A0A287UF91 (Peptidase_S8 domain-containing protein), Hordeum vulgare

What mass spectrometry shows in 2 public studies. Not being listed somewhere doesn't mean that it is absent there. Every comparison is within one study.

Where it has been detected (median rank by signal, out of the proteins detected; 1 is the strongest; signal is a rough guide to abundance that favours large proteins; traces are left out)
* root [#470 of 1900 (1 study)]
* root tip [#900 of 3900 (1 study)]
* shoot [#810 of 1800 (1 study)]

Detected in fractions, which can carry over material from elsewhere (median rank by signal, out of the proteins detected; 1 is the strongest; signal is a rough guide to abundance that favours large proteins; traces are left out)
* root tip, chromosome-depleted fraction [#1200 of 4200 (1 study)]